## Proteome of isolated gastric epithelial cells from mice with and without epithelial Dhps deletion, with or without Helicobacter pylori infection [1-242 of 4370]

Gastric epithelial cells were isolated from mouse stomachs and their proteins measured. Deoxyhypusine synthase (DHPS) uses spermidine to install hypusine on translation factor EIF5A, a modification needed for translation of certain proteins. The mice either carried a Foxa3-Cre–driven deletion of one Dhps allele in gut epithelium or were floxed controls, and some had been infected with Helicobacter pylori PMSS1 for 8 weeks. This list combines all of these conditions.

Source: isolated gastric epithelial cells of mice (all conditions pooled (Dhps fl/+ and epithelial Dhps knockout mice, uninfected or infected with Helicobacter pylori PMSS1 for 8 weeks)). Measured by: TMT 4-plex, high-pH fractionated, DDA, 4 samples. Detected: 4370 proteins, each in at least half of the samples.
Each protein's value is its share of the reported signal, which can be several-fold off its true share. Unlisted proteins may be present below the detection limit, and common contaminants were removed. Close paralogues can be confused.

Krt8 (Keratin, type II cytoskeletal 8) [P11679]: 3%; Slc25a5 (ADP/ATP translocase 2) [P51881]: 2.8%; Atp4a (Potassium-transporting ATPase alpha chain 1) [Q64436]: 2.3%; H2bc14 (Histone H2B type 1-M) [P10854]: 2.1%; Atp5f1a (ATP synthase F(1) complex subunit alpha, mitochondrial) [Q03265]: 2%; Krt19 (Keratin, type I cytoskeletal 19) [P19001]: 1.9%; Actb (Actin, cytoplasmic 1) [P60710]: 1.9%; H3-5 (Histone H3.3C) [P02301]: 1.8%; Atp5f1b (ATP synthase F(1) complex catalytic subunit beta, mitochondrial) [P56480]: 1.6%; H1-3 (Histone H1.3) [P43277]: 1.5%; Gkn2 (Gastrokine-2) [Q9CQS6]: 1.3%; H4c1 (Histone H4) [P62806]: 1.1%; Krt18 (Keratin, type I cytoskeletal 18) [P05784]: 1.1%; Slc25a3 (Solute carrier family 25 member 3) [Q8VEM8]: 1.1%; Eef1a1 (Elongation factor 1-alpha 1) [P10126]: 0.88%; Cox4i1 (Cytochrome c oxidase subunit 4 isoform 1, mitochondrial) [P19783]: 0.74%.
Myh9 (Myosin-9) [Q8VDD5]: 0.69%; H2ax (Histone H2AX) [P27661]: 0.59%; Hadha (Trifunctional enzyme subunit alpha, mitochondrial) [Q8BMS1]: 0.57%; Hspa5 (Endoplasmic reticulum chaperone BiP) [P20029]: 0.51%; Hsp90ab1 (Heat shock protein HSP 90-beta) [P11499]: 0.5%; Atp5po (ATP synthase peripheral stalk subunit OSCP, mitochondrial) [Q9DB20]: 0.48%; Hspd1 (60 kDa heat shock protein, mitochondrial) [P63038]: 0.48%; Hspa8 (Heat shock cognate 71 kDa protein) [P63017]: 0.45%; Ckmt1 (Creatine kinase U-type, mitochondrial) [P30275]: 0.43%; Immt (MICOS complex subunit Mic60) [Q8CAQ8]: 0.43%; Cox6b1 (Cytochrome c oxidase subunit 6B1) [P56391]: 0.43%; Atp5pb (ATP synthase peripheral stalk subunit b, mitochondrial) [Q9CQQ7]: 0.43%; Tuba1c (Tubulin alpha-1C chain) [P68373]: 0.42%; Cox6c (Cytochrome c oxidase subunit 6C) [Q9CPQ1]: 0.42%; Uqcrc2 (Cytochrome b-c1 complex subunit 2, mitochondrial) [Q9DB77]: 0.42%; Mdh2 (Malate dehydrogenase, mitochondrial) [P08249]: 0.41%.
Hsp90b1 (Endoplasmin) [P08113]: 0.39%; Aco2 (Aconitate hydratase, mitochondrial) [Q99KI0]: 0.38%; Atp5pd (ATP synthase peripheral stalk subunit d, mitochondrial) [Q9DCX2]: 0.38%; Sdhb (Succinate dehydrogenase [ubiquinone] iron-sulfur subunit, mitochondrial) [Q9CQA3]: 0.37%; Vdac1 (Non-selective voltage-gated ion channel VDAC1) [Q60932]: 0.36%; Vdac2 (Non-selective voltage-gated ion channel VDAC2) [Q60930]: 0.36%; Atp5f1c (ATP synthase F(1) complex subunit gamma, mitochondrial) [Q91VR2]: 0.35%; Aldh6a1 (Methylmalonate-semialdehyde/malonate-semialdehyde dehydrogenase [acylating], mitochondrial) [Q9EQ20]: 0.35%; Uqcrc1 (Cytochrome b-c1 complex subunit 1, mitochondrial) [Q9CZ13]: 0.34%; Sdha (Succinate dehydrogenase [ubiquinone] flavoprotein subunit, mitochondrial) [Q8K2B3]: 0.34%; Atp4b (Potassium-transporting ATPase subunit beta) [P50992]: 0.34%; Ezr (Ezrin) [P26040]: 0.33%; Cltc (Clathrin heavy chain 1) [Q68FD5]: 0.32%; Plec (Plectin) [Q9QXS1]: 0.32%; Ndufs1 (NADH-ubiquinone oxidoreductase 75 kDa subunit, mitochondrial) [Q91VD9]: 0.32%; H2ac20 (Histone H2A type 2-C) [Q64523]: 0.32%.
Hspa9 (Stress-70 protein, mitochondrial) [P38647]: 0.3%; Gkn1 (Gastrokine-1) [Q9CR36]: 0.29%; Dync1h1 (Cytoplasmic dynein 1 heavy chain 1) [Q9JHU4]: 0.28%; Dsp (Desmoplakin) [E9Q557]: 0.28%; P4hb (Protein disulfide-isomerase) [P09103]: 0.27%; Ndufa4 (Cytochrome c oxidase subunit NDUFA4) [Q62425]: 0.27%; Hadhb (Trifunctional enzyme subunit beta, mitochondrial) [Q99JY0]: 0.26%; Eef2 (Elongation factor 2) [P58252]: 0.26%; Ogdh (2-oxoglutarate dehydrogenase complex component E1) [Q60597]: 0.24%; Pc (Pyruvate carboxylase, mitochondrial) [Q05920]: 0.23%; Lmna (Prelamin-A/C) [P48678]: 0.23%; Ndufv1 (NADH dehydrogenase [ubiquinone] flavoprotein 1, mitochondrial) [Q91YT0]: 0.23%; Gsta1 (Glutathione S-transferase A1) [P13745]: 0.23%; Rps27a (Ubiquitin-ribosomal protein eS31 fusion protein) [P62983]: 0.22%; Acat1 (Acetyl-CoA acetyltransferase, mitochondrial) [Q8QZT1]: 0.22%; Gapdh (Glyceraldehyde-3-phosphate dehydrogenase) [P16858]: 0.22%.
Pkm (Pyruvate kinase PKM) [P52480]: 0.22%; Anxa10 (Annexin A10) [Q9QZ10]: 0.22%; Cs (Citrate synthase, mitochondrial) [Q9CZU6]: 0.22%; Slc25a4 (ADP/ATP translocase 1) [P48962]: 0.21%; Phb2 (Prohibitin-2) [O35129]: 0.21%; Etfdh (Electron transfer flavoprotein-ubiquinone oxidoreductase, mitochondrial) [Q921G7]: 0.21%; Calr (Calreticulin) [P14211]: 0.21%; Mtco2 (Cytochrome c oxidase subunit 2) [P00405]: 0.2%; Flnb (Filamin-B) [Q80X90]: 0.2%; Acsl1 (Long-chain-fatty-acid--CoA ligase 1) [P41216]: 0.2%; Gpd2 (Glycerol-3-phosphate dehydrogenase, mitochondrial) [Q64521]: 0.2%; Fasn (Fatty acid synthase) [P19096]: 0.2%; Vcl (Vinculin) [Q64727]: 0.19%; Rrbp1 (Ribosome-binding protein 1) [Q99PL5]: 0.19%; Prdx1 (Peroxiredoxin-1) [P35700]: 0.19%; Flna (Filamin-A) [Q8BTM8]: 0.19%.
Sptbn1 (Spectrin beta chain, non-erythrocytic 1) [Q62261]: 0.19%; Ndufs2 (NADH dehydrogenase [ubiquinone] iron-sulfur protein 2, mitochondrial) [Q91WD5]: 0.19%; H1-2 (Histone H1.2) [P15864]: 0.19%; Tufm (Elongation factor Tu, mitochondrial) [Q8BFR5]: 0.19%; Uqcrb (Cytochrome b-c1 complex subunit 7) [Q9D855]: 0.19%; Rab1a (Ras-related protein Rab-1A) [P62821]: 0.18%; Pdia2 (Protein disulfide-isomerase A2) [D3Z6P0]: 0.18%; Canx (Calnexin) [P35564]: 0.18%; Ndufa9 (NADH dehydrogenase [ubiquinone] 1 alpha subcomplex subunit 9, mitochondrial) [Q9DC69]: 0.18%; Cyc1 (Cytochrome c1, heme protein, mitochondrial) [Q9D0M3]: 0.18%; Sucla2 (Succinate--CoA ligase [ADP-forming] subunit beta, mitochondrial) [Q9Z2I9]: 0.17%; Sptan1 (Spectrin alpha chain, non-erythrocytic 1) [P16546]: 0.17%; Rpn1 (Dolichyl-diphosphooligosaccharide--protein glycosyltransferase subunit 1) [Q91YQ5]: 0.17%; Atp1a1 (Sodium/potassium-transporting ATPase subunit alpha-1) [Q8VDN2]: 0.17%; Dbt (Lipoamide acyltransferase component of branched-chain alpha-keto acid dehydrogenase complex, mitochondrial) [P53395]: 0.17%; Atp2a2 (Sarcoplasmic/endoplasmic reticulum calcium ATPase 2) [O55143]: 0.17%.
Gsto1 (Glutathione S-transferase omega-1) [O09131]: 0.16%; Lgals2 (Galectin-2) [Q9CQW5]: 0.16%; Pdia3 (Protein disulfide-isomerase A3) [P27773]: 0.16%; Ndufa8 (NADH dehydrogenase [ubiquinone] 1 alpha subcomplex subunit 8) [Q9DCJ5]: 0.16%; Got2 (Aspartate aminotransferase, mitochondrial) [P05202]: 0.16%; Rab10 (Ras-related protein Rab-10) [P61027]: 0.16%; Echs1 (Enoyl-CoA hydratase, mitochondrial) [Q8BH95]: 0.16%; Alb (Albumin) [P07724]: 0.16%; Hnrnpu (Heterogeneous nuclear ribonucleoprotein U) [Q8VEK3]: 0.15%; Acaa2 (3-ketoacyl-CoA thiolase, mitochondrial) [Q8BWT1]: 0.15%; Rps3 (Small ribosomal subunit protein uS3) [P62908]: 0.15%; Ctnna1 (Catenin alpha-1) [P26231]: 0.15%; Acadvl (Very long-chain specific acyl-CoA dehydrogenase, mitochondrial) [P50544]: 0.15%; Actn4 (Alpha-actinin-4) [P57780]: 0.15%; Rab11a (Ras-related protein Rab-11A) [P62492]: 0.15%; Sult1c2 (Sulfotransferase 1C2) [Q9D939]: 0.15%.
Dld (Dihydrolipoyl dehydrogenase, mitochondrial) [O08749]: 0.15%; Idh3a (Isocitrate dehydrogenase [NAD] subunit alpha, mitochondrial) [Q9D6R2]: 0.15%; Atp5f1e (ATP synthase F(1) complex subunit epsilon, mitochondrial) [P56382]: 0.14%; Eno1 (Alpha-enolase) [P17182]: 0.14%; Idh2 (Isocitrate dehydrogenase [NADP], mitochondrial) [P54071]: 0.14%; Aifm1 (Apoptosis-inducing factor 1, mitochondrial) [Q9Z0X1]: 0.14%; Sqor (Sulfide:quinone oxidoreductase, mitochondrial) [Q9R112]: 0.14%; Phb1 (Prohibitin 1) [P67778]: 0.14%; Cox5b (Cytochrome c oxidase subunit 5B, mitochondrial) [P19536]: 0.14%; Gsn (Gelsolin) [P13020]: 0.13%; Hk1 (Hexokinase-1) [P17710]: 0.13%; Pgc (Gastricsin) [Q9D7R7]: 0.13%; Etfa (Electron transfer flavoprotein subunit alpha, mitochondrial) [Q99LC5]: 0.13%; Fh (Fumarate hydratase, mitochondrial) [P97807]: 0.13%; Lrpprc (Leucine-rich PPR motif-containing protein, mitochondrial) [Q6PB66]: 0.13%; Uqcrfs1 (Cytochrome b-c1 complex subunit Rieske, mitochondrial) [Q9CR68]: 0.13%.
Etfb (Electron transfer flavoprotein subunit beta) [Q9DCW4]: 0.13%; Gsta4 (Glutathione S-transferase A4) [P24472]: 0.13%; Vdac3 (Non-selective voltage-gated ion channel VDAC3) [Q60931]: 0.13%; Lmnb1 (Lamin-B1) [P14733]: 0.12%; Krt7 (Keratin, type II cytoskeletal 7) [Q9DCV7]: 0.12%; Copa (Coatomer subunit alpha) [Q8CIE6]: 0.12%; Hadh (Hydroxyacyl-coenzyme A dehydrogenase, mitochondrial) [Q61425]: 0.12%; Ndufs3 (NADH dehydrogenase [ubiquinone] iron-sulfur protein 3, mitochondrial) [Q9DCT2]: 0.12%; Chchd3 (MICOS complex subunit Mic19) [Q9CRB9]: 0.12%; Bcat2 (Branched-chain-amino-acid aminotransferase, mitochondrial) [O35855]: 0.12%; Ndufa12 (NADH dehydrogenase [ubiquinone] 1 alpha subcomplex subunit 12) [Q7TMF3]: 0.12%; Eif4a2 (Eukaryotic initiation factor 4A-II) [P10630]: 0.12%; H1-0 (Histone H1.0) [P10922]: 0.12%; Rps2 (Small ribosomal subunit protein uS5) [P25444]: 0.12%; Oxct1 (Succinyl-CoA:3-ketoacid coenzyme A transferase 1, mitochondrial) [Q9D0K2]: 0.12%; Aldh2 (Aldehyde dehydrogenase, mitochondrial) [P47738]: 0.12%.
Slc25a11 (Mitochondrial 2-oxoglutarate/malate carrier protein) [Q9CR62]: 0.11%; Pdha1 (Pyruvate dehydrogenase E1 component subunit alpha, somatic form, mitochondrial) [P35486]: 0.11%; Pcca (Propionyl-CoA carboxylase alpha chain, mitochondrial) [Q91ZA3]: 0.11%; Aldh1a1 (Aldehyde dehydrogenase 1A1) [P24549]: 0.11%; Hnrnpa2b1 (Heterogeneous nuclear ribonucleoproteins A2/B1) [O88569]: 0.11%; Atp5mf (ATP synthase F(0) complex subunit f, mitochondrial) [P56135]: 0.11%; Sod2 (Superoxide dismutase [Mn], mitochondrial) [P09671]: 0.11%; Ppia (Peptidyl-prolyl cis-trans isomerase A) [P17742]: 0.11%; Bdh1 (D-beta-hydroxybutyrate dehydrogenase, mitochondrial) [Q80XN0]: 0.11%; Dlat (Dihydrolipoyllysine-residue acetyltransferase component of pyruvate dehydrogenase complex, mitochondrial) [Q8BMF4]: 0.11%; Iqgap2 (Ras GTPase-activating-like protein IQGAP2) [Q3UQ44]: 0.11%; Cox5a (Cytochrome c oxidase subunit 5A, mitochondrial) [P12787]: 0.11%; Vcp (Transitional endoplasmic reticulum ATPase) [Q01853]: 0.11%; Bcap31 (B-cell receptor-associated protein 31) [Q61335]: 0.1%; Uqcrq (Cytochrome b-c1 complex subunit 8) [Q9CQ69]: 0.1%; Hspe1 (10 kDa heat shock protein, mitochondrial) [Q64433]: 0.1%.
Ndufa10 (NADH dehydrogenase [ubiquinone] 1 alpha subcomplex subunit 10, mitochondrial) [Q99LC3]: 0.1%; Mdh1 (Malate dehydrogenase, cytoplasmic) [P14152]: 0.1%; Slc4a2 (Anion exchange protein 2) [P13808]: 0.1%; Itpr3 (Inositol 1,4,5-trisphosphate-gated calcium channel ITPR3) [P70227]: 0.1%; Iqgap1 (Ras GTPase-activating-like protein IQGAP1) [Q9JKF1]: 0.1%; Hsp90aa1 (Heat shock protein HSP 90-alpha) [P07901]: 0.1%; Abcd3 (ATP-binding cassette sub-family D member 3) [P55096]: 0.1%; Hnrnpm (Heterogeneous nuclear ribonucleoprotein M) [Q9D0E1]: 0.099%; Ak3 (GTP:AMP phosphotransferase AK3, mitochondrial) [Q9WTP7]: 0.099%; Myh14 (Myosin-14) [Q6URW6]: 0.099%; Pdhb (Pyruvate dehydrogenase E1 component subunit beta, mitochondrial) [Q9D051]: 0.099%; Mccc1 (Methylcrotonoyl-CoA carboxylase subunit alpha, mitochondrial) [Q99MR8]: 0.098%; Cyp2s1 (Cytochrome P450 2S1) [Q9DBX6]: 0.097%; Clic6 (Chloride intracellular channel protein 6) [Q8BHB9]: 0.097%; Tspan8 (Tetraspanin-8) [Q8R3G9]: 0.097%; Macroh2a1 (Core histone macro-H2A.1) [Q9QZQ8]: 0.097%.
Atad3a (ATPase family AAA domain-containing protein 3A) [Q925I1]: 0.097%; Slc25a12 (Electrogenic aspartate/glutamate antiporter SLC25A12, mitochondrial) [Q8BH59]: 0.096%; Ndufa2 (NADH dehydrogenase [ubiquinone] 1 alpha subcomplex subunit 2) [Q9CQ75]: 0.096%; H1-5 (Histone H1.5) [P43276]: 0.095%; Ndufs8 (NADH dehydrogenase [ubiquinone] iron-sulfur protein 8, mitochondrial) [Q8K3J1]: 0.094%; Jup (Junction plakoglobin) [Q02257]: 0.094%; Agr2 (Anterior gradient protein 2 homolog) [O88312]: 0.094%; Cpt1a (Carnitine O-palmitoyltransferase 1, liver isoform) [P97742]: 0.094%; Krt20 (Keratin, type I cytoskeletal 20) [Q9D312]: 0.093%; Tln1 (Talin-1) [P26039]: 0.093%; Hnrnpk (Heterogeneous nuclear ribonucleoprotein K) [P61979]: 0.093%; Ckb (Creatine kinase B-type) [Q04447]: 0.092%; Suclg1 (Succinate--CoA ligase [ADP/GDP-forming] subunit alpha, mitochondrial) [Q9WUM5]: 0.091%; Uba1 (Ubiquitin-like modifier-activating enzyme 1) [Q02053]: 0.091%; Snd1 (Staphylococcal nuclease domain-containing protein 1) [Q78PY7]: 0.09%; Lima1 (LIM domain and actin-binding protein 1) [Q9ERG0]: 0.09%.
Eef1g (Elongation factor 1-gamma) [Q9D8N0]: 0.09%; Myo1d (Unconventional myosin-Id) [Q5SYD0]: 0.09%; Acadsb (Short/branched chain specific acyl-CoA dehydrogenase, mitochondrial) [Q9DBL1]: 0.089%; Vapa (Vesicle-associated membrane protein-associated protein A) [Q9WV55]: 0.088%; Dlst (Dihydrolipoyllysine-residue succinyltransferase component of 2-oxoglutarate dehydrogenase complex, mitochondrial) [Q9D2G2]: 0.088%; Rps3a (Small ribosomal subunit protein eS1) [P97351]: 0.088%; Hbb-b1 (Hemoglobin subunit beta-1) [P02088]: 0.088%; Mgst3 (Glutathione S-transferase 3, mitochondrial) [Q9CPU4]: 0.087%; H1-4 (Histone H1.4) [P43274]: 0.087%; Rps4x (Small ribosomal subunit protein eS4) [P62702]: 0.087%; Por (NADPH--cytochrome P450 reductase) [P37040]: 0.086%; Gatd3 (Glutamine amidotransferase-like class 1 domain-containing protein 3, mitochondrial) [Q9D172]: 0.086%; Tkt (Transketolase) [P40142]: 0.086%; Ca2 (Carbonic anhydrase 2) [P00920]: 0.086%; Rpl7 (Large ribosomal subunit protein uL30) [P14148]: 0.086%; Suclg2 (Succinate--CoA ligase [GDP-forming] subunit beta, mitochondrial) [Q9Z2I8]: 0.085%.
Ddx5 (Probable ATP-dependent RNA helicase DDX5) [Q61656]: 0.085%; Ndufa6 (NADH dehydrogenase [ubiquinone] 1 alpha subcomplex subunit 6) [Q9CQZ5]: 0.085%; Acadl (Long-chain specific acyl-CoA dehydrogenase, mitochondrial) [P51174]: 0.084%; H1-1 (Histone H1.1) [P43275]: 0.084%; Ndufs4 (NADH dehydrogenase [ubiquinone] iron-sulfur protein 4, mitochondrial) [Q9CXZ1]: 0.084%; Dstn (Destrin) [Q9R0P5]: 0.083%; Ndufb10 (NADH dehydrogenase [ubiquinone] 1 beta subcomplex subunit 10) [Q9DCS9]: 0.082%; Ndufs7 (NADH dehydrogenase [ubiquinone] iron-sulfur protein 7, mitochondrial) [Q9DC70]: 0.082%; Letm1 (Mitochondrial proton/calcium exchanger protein) [Q9Z2I0]: 0.082%; Rpl4 (Large ribosomal subunit protein uL4) [Q9D8E6]: 0.082%; Ppib (Peptidyl-prolyl cis-trans isomerase B) [P24369]: 0.082%; Ivd (Isovaleryl-CoA dehydrogenase, mitochondrial) [Q9JHI5]: 0.08%; Hsd17b11 (Estradiol 17-beta-dehydrogenase 11) [Q9EQ06]: 0.08%; Lonp1 (Lon protease homolog, mitochondrial) [Q8CGK3]: 0.08%; Galnt7 (N-acetylgalactosaminyltransferase 7) [Q80VA0]: 0.079%; Acox1 (Peroxisomal acyl-coenzyme A oxidase 1) [Q9R0H0]: 0.079%.
Samm50 (Sorting and assembly machinery component 50 homolog) [Q8BGH2]: 0.078%; Myo6 (Unconventional myosin-VI) [Q64331]: 0.077%; Hnrnpa3 (Heterogeneous nuclear ribonucleoprotein A3) [Q8BG05]: 0.077%; Rpl3 (Large ribosomal subunit protein uL3) [P27659]: 0.076%; Eif3a (Eukaryotic translation initiation factor 3 subunit A) [P23116]: 0.076%; Hsd17b4 (Peroxisomal multifunctional enzyme type 2) [P51660]: 0.076%; Tagln2 (Transgelin-2) [Q9WVA4]: 0.075%; Cycs (Cytochrome c, somatic) [P62897]: 0.075%; Pdia6 (Protein disulfide-isomerase A6) [Q922R8]: 0.075%; Ctse (Cathepsin E) [P70269]: 0.075%; Hyou1 (Hypoxia up-regulated protein 1) [Q9JKR6]: 0.074%; Dhx9 (ATP-dependent RNA helicase A) [O70133]: 0.073%; Rpl6 (Large ribosomal subunit protein eL6) [P47911]: 0.073%; Rpl7a (Large ribosomal subunit protein eL8) [P12970]: 0.073%; Gstk1 (Glutathione S-transferase kappa 1) [Q9DCM2]: 0.072%; Bpnt1 (3'(2'),5'-bisphosphate nucleotidase 1) [Q9Z0S1]: 0.072%.
Ncl (Nucleolin) [P09405]: 0.072%; Ndufa7 (NADH dehydrogenase [ubiquinone] 1 alpha subcomplex subunit 7) [Q9Z1P6]: 0.072%.

Values are each protein's share of the total measured signal, not absolute amounts, and each of the four samples is a pool of protein from two mice. Two parietal-cell proteins, the gastric proton pump subunits Atp4a and Atp4b, rank among the most abundant, as does gastrokine-2, a secreted protein of the gastric mucosa. Alongside the simple-epithelial keratins 8, 18 and 19 sit many respiratory-chain and ATP synthase subunits, as expected from mitochondria-rich parietal cells.